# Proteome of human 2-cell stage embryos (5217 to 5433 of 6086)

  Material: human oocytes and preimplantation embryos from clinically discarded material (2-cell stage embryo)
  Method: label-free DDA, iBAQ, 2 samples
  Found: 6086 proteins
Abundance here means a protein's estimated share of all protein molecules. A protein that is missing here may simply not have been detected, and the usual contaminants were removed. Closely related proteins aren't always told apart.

| rank | gene | accession | name | amount (ppm) | seen in |
| --- | --- | --- | --- | --- | --- |
| 5217 | POLR2E | P19388 | DNA-directed RNA polymerases I, II, and III subunit RPABC1 | 0.6 | 1/2 |
| 5218 | PTCD3 | Q96EY7 | Small ribosomal subunit protein mS39 | 0.6 | 1/2 |
| 5219 | SLX9 | Q9NSI2 | Ribosome biogenesis protein SLX9 homolog | 0.6 | 1/2 |
| 5220 | TRIM5 | Q9C035 | Tripartite motif-containing protein 5 | 0.6 | 1/2 |
| 5221 | EXOSC9 | Q06265 | Exosome complex component RRP45 | 0.6 | 1/2 |
| 5222 | MMADHC | Q9H3L0 | Cobalamin trafficking protein CblD | 0.6 | 1/2 |
| 5223 | ESF1 | Q9H501 | ESF1 homolog | 0.6 | 2/2 |
| 5224 | TESK2 | Q96S53 | Dual specificity testis-specific protein kinase 2 | 0.6 | 1/2 |
| 5225 | ZNF34 | Q8IZ26 | Zinc finger protein 34 | 0.6 | 1/2 |
| 5226 | PRR5 | P85299 | Proline-rich protein 5 | 0.6 | 1/2 |
| 5227 | RTN4R | Q9BZR6 | Reticulon-4 receptor | 0.6 | 1/2 |
| 5228 | HEATR1 | Q9H583 | HEAT repeat-containing protein 1 | 0.6 | 2/2 |
| 5229 | CENPVL3 | A0A0U1RRI6 | Centromere protein V-like protein 3 | 0.59 | 2/2 |
| 5230 | ECHDC3 | Q96DC8 | Enoyl-CoA hydratase domain-containing protein 3, mitochondrial | 0.59 | 1/2 |
| 5231 | TSTD2 | Q5T7W7 | Thiosulfate sulfurtransferase/rhodanese-like domain-containing protein 2 | 0.59 | 1/2 |
| 5232 | TUB | P50607 | Tubby protein homolog | 0.59 | 1/2 |
| 5233 | LANCL2 | Q9NS86 | LanC-like protein 2 | 0.59 | 1/2 |
| 5234 | INPP5K | Q9BT40 | Inositol polyphosphate 5-phosphatase K | 0.59 | 1/2 |
| 5235 | PHLPP2 | Q6ZVD8 | PH domain leucine-rich repeat-containing protein phosphatase 2 | 0.59 | 2/2 |
| 5236 | STK3 | Q13188 | Serine/threonine-protein kinase 3 | 0.59 | 1/2 |
| 5237 | SYMPK | Q92797 | Symplekin | 0.59 | 2/2 |
| 5238 | NSA2 | O95478 | Ribosome biogenesis protein NSA2 homolog | 0.59 | 1/2 |
| 5239 | P3H1 | Q32P28 | Prolyl 3-hydroxylase 1 | 0.59 | 2/2 |
| 5240 | GDAP2 | Q9NXN4 | Ganglioside-induced differentiation-associated protein 2 | 0.59 | 1/2 |
| 5241 | AUH | Q13825 | Methylglutaconyl-CoA hydratase, mitochondrial | 0.59 | 1/2 |
| 5242 | FEZ1 | Q99689 | Fasciculation and elongation protein zeta-1 | 0.59 | 1/2 |
| 5243 | PGAM5 | Q96HS1 | Serine/threonine-protein phosphatase PGAM5, mitochondrial | 0.59 | 1/2 |
| 5244 | RNF123 | Q5XPI4 | E3 ubiquitin-protein ligase RNF123 | 0.58 | 2/2 |
| 5245 | KIF1B | O60333 | Kinesin-like protein KIF1B | 0.58 | 1/2 |
| 5246 | SLC33A1 | O00400 | Acetyl-coenzyme A transporter 1 | 0.58 | 1/2 |
| 5247 | PLEKHG4 | Q58EX7 | Puratrophin-1 | 0.58 | 2/2 |
| 5248 | CPD | O75976 | Carboxypeptidase D | 0.58 | 1/2 |
| 5249 | FAM135A | Q9P2D6 | Protein FAM135A | 0.58 | 2/2 |
| 5250 | RNF149 | Q8NC42 | E3 ubiquitin-protein ligase RNF149 | 0.58 | 1/2 |
| 5251 | PARP8 | Q8N3A8 | Protein mono-ADP-ribosyltransferase PARP8 | 0.58 | 2/2 |
| 5252 | EOGT | Q5NDL2 | EGF domain-specific O-linked N-acetylglucosamine transferase | 0.58 | 1/2 |
| 5253 | KANSL1 | Q7Z3B3 | KAT8 regulatory NSL complex subunit 1 | 0.58 | 1/2 |
| 5254 | PRAG1 | Q86YV5 | Inactive tyrosine-protein kinase PRAG1 | 0.57 | 2/2 |
| 5255 | NAV2 | Q8IVL1 | Neuron navigator 2 | 0.57 | 2/2 |
| 5256 | TRIM11 | Q96F44 | E3 ubiquitin-protein ligase TRIM11 | 0.57 | 1/2 |
| 5257 | TBK1 | Q9UHD2 | Serine/threonine-protein kinase TBK1 | 0.57 | 1/2 |
| 5258 | CEP135 | Q66GS9 | Centrosomal protein of 135 kDa | 0.57 | 2/2 |
| 5259 | HELZ2 | Q9BYK8 | 3'-5' exoribonuclease HELZ2 | 0.57 | 2/2 |
| 5260 | PHRF1 | Q9P1Y6 | PHD and RING finger domain-containing protein 1 | 0.57 | 2/2 |
| 5261 | RANBP3 | Q9H6Z4 | Ran-binding protein 3 | 0.57 | 1/2 |
| 5262 | MED12 | Q93074 | Mediator of RNA polymerase II transcription subunit 12 | 0.57 | 2/2 |
| 5263 | SLC25A44 | Q96H78 | Solute carrier family 25 member 44 | 0.57 | 1/2 |
| 5264 | ADI1 | Q9BV57 | Acireductone dioxygenase | 0.57 | 1/2 |
| 5265 | CRTC3 | Q6UUV7 | CREB-regulated transcription coactivator 3 | 0.57 | 1/2 |
| 5266 | ADD2 | P35612 | Beta-adducin | 0.57 | 2/2 |
| 5267 | AKAP10 | O43572 | A-kinase anchor protein 10, mitochondrial | 0.57 | 1/2 |
| 5268 | ZC2HC1A | Q96GY0 | Zinc finger C2HC domain-containing protein 1A | 0.57 | 1/2 |
| 5269 | RC3H1 | Q5TC82 | Roquin-1 | 0.57 | 2/2 |
| 5270 | ZNF579 | Q8NAF0 | Zinc finger protein 579 | 0.57 | 1/2 |
| 5271 | CLNS1A | P54105 | Methylosome subunit pICln | 0.57 | 1/2 |
| 5272 | TEC | P42680 | Tyrosine-protein kinase Tec | 0.56 | 1/2 |
| 5273 | HACE1 | Q8IYU2 | E3 ubiquitin-protein ligase HACE1 | 0.56 | 1/2 |
| 5274 | CGRRF1 | Q99675 | Cell growth regulator with RING finger domain protein 1 | 0.56 | 1/2 |
| 5275 | CBARP | Q8N350 | Voltage-dependent calcium channel beta subunit-associated regulatory protein | 0.56 | 1/2 |
| 5276 | L3MBTL3 | Q96JM7 | Lethal(3)malignant brain tumor-like protein 3 | 0.56 | 1/2 |
| 5277 | RBM4B | Q9BQ04 | RNA-binding protein 4B | 0.56 | 1/2 |
| 5278 | BRD2 | P25440 | Bromodomain-containing protein 2 | 0.56 | 1/2 |
| 5279 | LRBA | P50851 | Lipopolysaccharide-responsive and beige-like anchor protein | 0.56 | 1/2 |
| 5280 | ITGA2 | P17301 | Integrin alpha-2 | 0.56 | 2/2 |
| 5281 | ATG14 | Q6ZNE5 | Beclin 1-associated autophagy-related key regulator | 0.56 | 1/2 |
| 5282 | ALG10/ALG10B | Q5BKT4 | Dol-P-Glc:Glc(2)Man(9)GlcNAc(2)-PP-Dol alpha-1,2-glucosyltransferase | 0.56 | 1/2 |
| 5283 | ARHGAP5 | Q13017 | Rho GTPase-activating protein 5 | 0.56 | 1/2 |
| 5284 | AGPAT4 | Q9NRZ5 | 1-acyl-sn-glycerol-3-phosphate acyltransferase delta | 0.56 | 1/2 |
| 5285 | DNMT3A | Q9Y6K1 | DNA (cytosine-5)-methyltransferase 3A | 0.56 | 1/2 |
| 5286 | RLF | Q13129 | Zinc finger protein Rlf | 0.56 | 1/2 |
| 5287 | SLC25A39 | Q9BZJ4 | Mitochondrial glutathione transporter SLC25A39 | 0.56 | 1/2 |
| 5288 | INPP5A | Q14642 | Inositol polyphosphate-5-phosphatase A | 0.56 | 1/2 |
| 5289 | ITFG2 | Q969R8 | KICSTOR complex protein ITFG2 | 0.55 | 1/2 |
| 5290 | DMD | P11532 | Dystrophin | 0.55 | 2/2 |
| 5291 | TTC7A | Q9ULT0 | Tetratricopeptide repeat protein 7A | 0.55 | 2/2 |
| 5292 | PPP1R18 | Q6NYC8 | Phostensin | 0.55 | 2/2 |
| 5293 | GLIPR2 | Q9H4G4 | Golgi-associated plant pathogenesis-related protein 1 | 0.55 | 1/2 |
| 5294 | CRPPA | A4D126 | D-ribitol-5-phosphate cytidylyltransferase | 0.55 | 1/2 |
| 5295 | SCFD2 | Q8WU76 | Sec1 family domain-containing protein 2 | 0.55 | 2/2 |
| 5296 | TMEM131L | A2VDJ0 | Transmembrane protein 131-like | 0.55 | 2/2 |
| 5297 | ADAMTS7 | Q9UKP4 | A disintegrin and metalloproteinase with thrombospondin motifs 7 | 0.55 | 2/2 |
| 5298 | CMIP | Q8IY22 | C-Maf-inducing protein | 0.55 | 1/2 |
| 5299 | BMS1 | Q14692 | Ribosome biogenesis protein BMS1 homolog | 0.54 | 2/2 |
| 5300 | CCSAP | Q6IQ19 | Centriole, cilia and spindle-associated protein | 0.54 | 1/2 |
| 5301 | P3H3 | Q8IVL6 | Prolyl 3-hydroxylase 3 | 0.54 | 2/2 |
| 5302 | WBP11 | Q9Y2W2 | WW domain-binding protein 11 | 0.54 | 2/2 |
| 5303 | DIS3L2 | Q8IYB7 | DIS3-like exonuclease 2 | 0.54 | 2/2 |
| 5304 | TCF20 | Q9UGU0 | Transcription factor 20 | 0.54 | 2/2 |
| 5305 | ELAC1 | Q9H777 | Zinc phosphodiesterase ELAC protein 1 | 0.54 | 1/2 |
| 5306 | GNAO1 | P09471 | Guanine nucleotide-binding protein G(o) subunit alpha | 0.54 | 1/2 |
| 5307 | USP48 | Q86UV5 | Ubiquitin carboxyl-terminal hydrolase 48 | 0.54 | 1/2 |
| 5308 | NMT2 | O60551 | Glycylpeptide N-tetradecanoyltransferase 2 | 0.54 | 1/2 |
| 5309 | SARDH | Q9UL12 | Sarcosine dehydrogenase, mitochondrial | 0.54 | 2/2 |
| 5310 | ACY1 | Q03154 | Aminoacylase-1 | 0.54 | 1/2 |
| 5311 | KIF20A | O95235 | Kinesin-like protein KIF20A | 0.54 | 1/2 |
| 5312 | ITM2C | Q9NQX7 | Integral membrane protein 2C | 0.54 | 1/2 |
| 5313 | AGAP1 | Q9UPQ3 | Arf-GAP with GTPase, ANK repeat and PH domain-containing protein 1 | 0.54 | 1/2 |
| 5314 | ZFYVE16 | Q7Z3T8 | Zinc finger FYVE domain-containing protein 16 | 0.54 | 1/2 |
| 5315 | MAGI1 | Q96QZ7 | Membrane-associated guanylate kinase, WW and PDZ domain-containing protein 1 | 0.54 | 2/2 |
| 5316 | LUC7L3 | O95232 | Luc7-like protein 3 | 0.54 | 1/2 |
| 5317 | ZNF551 | Q7Z340 | Zinc finger protein 551 | 0.53 | 1/2 |
| 5318 | THRAP3 | Q9Y2W1 | Thyroid hormone receptor-associated protein 3 | 0.53 | 1/2 |
| 5319 | NDRG4 | Q9ULP0 | Protein NDRG4 | 0.53 | 1/2 |
| 5320 | MPP2 | Q14168 | MAGUK p55 subfamily member 2 | 0.53 | 1/2 |
| 5321 | TOP3B | O95985 | DNA topoisomerase 3-beta-1 | 0.53 | 1/2 |
| 5322 | NDUFAF1 | Q9Y375 | Complex I intermediate-associated protein 30, mitochondrial | 0.53 | 1/2 |
| 5323 | CHD2 | O14647 | Chromodomain-helicase-DNA-binding protein 2 | 0.53 | 2/2 |
| 5324 | ZNF195 | O14628 | Zinc finger protein 195 | 0.53 | 1/2 |
| 5325 | CAMSAP3 | Q9P1Y5 | Calmodulin-regulated spectrin-associated protein 3 | 0.53 | 2/2 |
| 5326 | AHDC1 | Q5TGY3 | Transcription factor Gibbin | 0.53 | 1/2 |
| 5327 | METAP1D | Q6UB28 | Methionine aminopeptidase 1D, mitochondrial | 0.53 | 1/2 |
| 5328 | UBTF | P17480 | Nucleolar transcription factor 1 | 0.53 | 2/2 |
| 5329 | TXNDC16 | Q9P2K2 | Thioredoxin domain-containing protein 16 | 0.53 | 1/2 |
| 5330 | FRMD5 | Q7Z6J6 | FERM domain-containing protein 5 | 0.52 | 1/2 |
| 5331 | MAPDA | Q6DHV7 | N6-Methyl-AMP deaminase | 0.52 | 1/2 |
| 5332 | HAUS5 | O94927 | HAUS augmin-like complex subunit 5 | 0.52 | 1/2 |
| 5333 | FIRRM | Q9NSG2 | FIGNL1-interacting regulator of recombination and mitosis | 0.52 | 2/2 |
| 5334 | TMEM178B | H3BS89 | Transmembrane protein 178B | 0.52 | 1/2 |
| 5335 | ARMH3 | Q5T2E6 | Armadillo-like helical domain-containing protein 3 | 0.52 | 1/2 |
| 5336 | CDC6 | Q99741 | Cell division control protein 6 homolog | 0.52 | 1/2 |
| 5337 | MAP3K5 | Q99683 | Mitogen-activated protein kinase kinase kinase 5 | 0.52 | 2/2 |
| 5338 | STAG1 | Q8WVM7 | Cohesin subunit SA-1 | 0.52 | 1/2 |
| 5339 | MINK1 | Q8N4C8 | Misshapen-like kinase 1 | 0.52 | 2/2 |
| 5340 | CNTLN | Q9NXG0 | Centlein | 0.52 | 2/2 |
| 5341 | ZCCHC4 | Q9H5U6 | rRNA N(6)-adenosine-methyltransferase ZCCHC4 | 0.52 | 1/2 |
| 5342 | MRPL1 | Q9BYD6 | Large ribosomal subunit protein uL1m | 0.52 | 1/2 |
| 5343 | MED22 | Q15528 | Mediator of RNA polymerase II transcription subunit 22 | 0.51 | 1/2 |
| 5344 | TMEM30A | Q9NV96 | Cell cycle control protein 50A | 0.51 | 1/2 |
| 5345 | VANGL2 | Q9ULK5 | Vang-like protein 2 | 0.51 | 1/2 |
| 5346 | RPGRIP1L | Q68CZ1 | Protein fantom | 0.5 | 2/2 |
| 5347 | DCAF6 | Q58WW2 | DDB1- and CUL4-associated factor 6 | 0.5 | 1/2 |
| 5348 | TMEM161A | Q9NX61 | Transmembrane protein 161A | 0.5 | 1/2 |
| 5349 | MAPKAPK3 | Q16644 | MAP kinase-activated protein kinase 3 | 0.5 | 1/2 |
| 5350 | KMT5B | Q4FZB7 | Histone-lysine N-methyltransferase KMT5B | 0.5 | 1/2 |
| 5351 | WDR24 | Q96S15 | GATOR2 complex protein WDR24 | 0.5 | 1/2 |
| 5352 | PHIP | Q8WWQ0 | PH-interacting protein | 0.5 | 2/2 |
| 5353 | SPC24 | Q8NBT2 | Kinetochore protein Spc24 | 0.5 | 1/2 |
| 5354 | TFIP11 | Q9UBB9 | Tuftelin-interacting protein 11 | 0.49 | 1/2 |
| 5355 | WRN | Q14191 | Bifunctional 3'-5' exonuclease/ATP-dependent helicase WRN | 0.49 | 1/2 |
| 5356 | RELCH | Q9P260 | RAB11-binding protein RELCH | 0.49 | 2/2 |
| 5357 | PMEL | P40967 | Melanocyte protein PMEL | 0.49 | 1/2 |
| 5358 | AFTPH | Q6ULP2 | Aftiphilin | 0.49 | 2/2 |
| 5359 | AARSD1 | Q9BTE6 | Alanyl-tRNA editing protein Aarsd1 | 0.49 | 1/2 |
| 5360 | GBA2 | Q9HCG7 | Non-lysosomal glucosylceramidase | 0.49 | 2/2 |
| 5361 | COL14A1 | Q05707 | Collagen alpha-1(XIV) chain | 0.49 | 1/2 |
| 5362 | WDR59 | Q6PJI9 | GATOR2 complex protein WDR59 | 0.49 | 1/2 |
| 5363 | PDCD11 | Q14690 | Protein RRP5 homolog | 0.49 | 2/2 |
| 5364 | PLXDC2 | Q6UX71 | Plexin domain-containing protein 2 | 0.49 | 2/2 |
| 5365 | ZNF738 | Q8NE65 | Zinc finger protein 738 | 0.49 | 1/2 |
| 5366 | POLR3C | Q9BUI4 | DNA-directed RNA polymerase III subunit RPC3 | 0.49 | 1/2 |
| 5367 | ASB1 | Q9Y576 | Ankyrin repeat and SOCS box protein 1 | 0.49 | 1/2 |
| 5368 | ZNF234 | Q14588 | Zinc finger protein 234 | 0.49 | 1/2 |
| 5369 | TONSL | Q96HA7 | Tonsoku-like protein | 0.49 | 1/2 |
| 5370 | SEMA4D | Q92854 | Semaphorin-4D | 0.48 | 1/2 |
| 5371 | CASP8AP2 | Q9UKL3 | CASP8-associated protein 2 | 0.48 | 1/2 |
| 5372 | MAP4K3 | Q8IVH8 | Mitogen-activated protein kinase kinase kinase kinase 3 | 0.48 | 2/2 |
| 5373 | TNRC18 | O15417 | Trinucleotide repeat-containing gene 18 protein | 0.48 | 1/2 |
| 5374 | BMPR1A | P36894 | Bone morphogenetic protein receptor type-1A | 0.48 | 1/2 |
| 5375 | RGPD3 | A6NKT7 | RanBP2-like and GRIP domain-containing protein 3 | 0.48 | 2/2 |
| 5376 | PAXBP1 | Q9Y5B6 | PAX3- and PAX7-binding protein 1 | 0.48 | 1/2 |
| 5377 | LPCAT3 | Q6P1A2 | Lysophospholipid acyltransferase 5 | 0.48 | 1/2 |
| 5378 | EIF2B5 | Q13144 | Translation initiation factor eIF2B subunit epsilon | 0.48 | 1/2 |
| 5379 | ASCC2 | Q9H1I8 | Activating signal cointegrator 1 complex subunit 2 | 0.48 | 2/2 |
| 5380 | CD2AP | Q9Y5K6 | CD2-associated protein | 0.48 | 2/2 |
| 5381 | HSPA13 | P48723 | Heat shock 70 kDa protein 13 | 0.48 | 1/2 |
| 5382 | SIMC1 | Q8NDZ2 | SUMO-interacting motif-containing protein 1 | 0.48 | 1/2 |
| 5383 | MTCL3 | Q5TF21 | Microtubule cross-linking factor 3 | 0.48 | 2/2 |
| 5384 | INTS4 | Q96HW7 | Integrator complex subunit 4 | 0.48 | 1/2 |
| 5385 | CMAS | Q8NFW8 | N-acylneuraminate cytidylyltransferase | 0.48 | 1/2 |
| 5386 | TACC1 | O75410 | Transforming acidic coiled-coil-containing protein 1 | 0.48 | 1/2 |
| 5387 | AKR1C3 | P42330 | Aldo-keto reductase family 1 member C3 | 0.48 | 1/2 |
| 5388 | KRI1 | Q8N9T8 | Protein KRI1 homolog | 0.48 | 1/2 |
| 5389 | RTL6 | Q6ICC9 | Retrotransposon Gag-like protein 6 | 0.48 | 1/2 |
| 5390 | MAOB | P27338 | Amine oxidase [flavin-containing] B | 0.48 | 1/2 |
| 5391 | EIF2AK1 | Q9BQI3 | Eukaryotic translation initiation factor 2-alpha kinase 1 | 0.47 | 1/2 |
| 5392 | URB2 | Q14146 | Unhealthy ribosome biogenesis protein 2 homolog | 0.47 | 2/2 |
| 5393 | DDX27 | Q96GQ7 | Probable ATP-dependent RNA helicase DDX27 | 0.47 | 1/2 |
| 5394 | RBM33 | Q96EV2 | RNA-binding protein 33 | 0.47 | 1/2 |
| 5395 | PCYT1B | Q9Y5K3 | Choline-phosphate cytidylyltransferase B | 0.47 | 1/2 |
| 5396 | SOAT1 | P35610 | Sterol O-acyltransferase 1 | 0.47 | 1/2 |
| 5397 | TAF6 | P49848 | Transcription initiation factor TFIID subunit 6 | 0.47 | 1/2 |
| 5398 | NIP7 | Q9Y221 | 60S ribosome subunit biogenesis protein NIP7 homolog | 0.47 | 1/2 |
| 5399 | RSBN1L | Q6PCB5 | Lysine-specific demethylase RSBN1L | 0.47 | 2/2 |
| 5400 | IRAK4 | Q9NWZ3 | Interleukin-1 receptor-associated kinase 4 | 0.47 | 1/2 |
| 5401 | UBXN6 | Q9BZV1 | UBX domain-containing protein 6 | 0.47 | 1/2 |
| 5402 | ING3 | Q9NXR8 | Inhibitor of growth protein 3 | 0.47 | 1/2 |
| 5403 | TRIM65 | Q6PJ69 | E3 ubiquitin-protein ligase TRIM65 | 0.47 | 1/2 |
| 5404 | HELZ | P42694 | Probable helicase with zinc finger domain | 0.47 | 2/2 |
| 5405 | LAS1L | Q9Y4W2 | Ribosomal biogenesis protein LAS1L | 0.47 | 2/2 |
| 5406 | DNAJB4 | Q9UDY4 | DnaJ homolog subfamily B member 4 | 0.47 | 1/2 |
| 5407 | SENP2 | Q9HC62 | Sentrin-specific protease 2 | 0.47 | 1/2 |
| 5408 | STRIP2 | Q9ULQ0 | Striatin-interacting protein 2 | 0.46 | 1/2 |
| 5409 | CPSF6 | Q16630 | Cleavage and polyadenylation specificity factor subunit 6 | 0.46 | 1/2 |
| 5410 | SEC24D | O94855 | Protein transport protein Sec24D | 0.46 | 1/2 |
| 5411 | NUDT8 | Q8WV74 | Mitochondrial coenzyme A diphosphatase NUDT8 | 0.46 | 1/2 |
| 5412 | TTK | P33981 | Dual specificity protein kinase TTK | 0.46 | 2/2 |
| 5413 | CD109 | Q6YHK3 | CD109 antigen | 0.46 | 1/2 |
| 5414 | TAF3 | Q5VWG9 | Transcription initiation factor TFIID subunit 3 | 0.46 | 1/2 |
| 5415 | ZNF185 | O15231 | Zinc finger protein 185 | 0.46 | 1/2 |
| 5416 | WWP1 | Q9H0M0 | NEDD4-like E3 ubiquitin-protein ligase WWP1 | 0.46 | 1/2 |
| 5417 | ZNF8 | P17098 | Zinc finger protein 8 | 0.46 | 1/2 |
| 5418 | MBIP | Q9NS73 | MAP3K12-binding inhibitory protein 1 | 0.46 | 1/2 |
| 5419 | SUMF1 | Q8NBK3 | Formylglycine-generating enzyme | 0.46 | 1/2 |
| 5420 | EPM2AIP1 | Q7L775 | EPM2A-interacting protein 1 | 0.46 | 1/2 |
| 5421 | NOS1 | P29475 | Nitric oxide synthase 1 | 0.46 | 1/2 |
| 5422 | GPR143 | P51810 | G-protein coupled receptor 143 | 0.46 | 1/2 |
| 5423 | SPATS2L | Q9NUQ6 | SPATS2-like protein | 0.45 | 1/2 |
| 5424 | SORBS3 | O60504 | Vinexin | 0.45 | 2/2 |
| 5425 | ABRAXAS1 | Q6UWZ7 | BRCA1-A complex subunit Abraxas 1 | 0.45 | 1/2 |
| 5426 | CCDC138 | Q96M89 | Coiled-coil domain-containing protein 138 | 0.45 | 1/2 |
| 5427 | HEATR6 | Q6AI08 | HEAT repeat-containing protein 6 | 0.45 | 2/2 |
| 5428 | TEX2 | Q8IWB9 | Testis-expressed protein 2 | 0.45 | 2/2 |
| 5429 | ZER1 | Q7Z7L7 | Protein zer-1 homolog | 0.45 | 1/2 |
| 5430 | REL | Q04864 | Proto-oncogene c-Rel | 0.45 | 1/2 |
| 5431 | BZW2 | Q9Y6E2 | eIF5-mimic protein 1 | 0.45 | 1/2 |
| 5432 | ATP6AP2 | O75787 | Renin receptor | 0.45 | 1/2 |
| 5433 | PIAS4 | Q8N2W9 | E3 SUMO-protein ligase PIAS4 | 0.45 | 1/2 |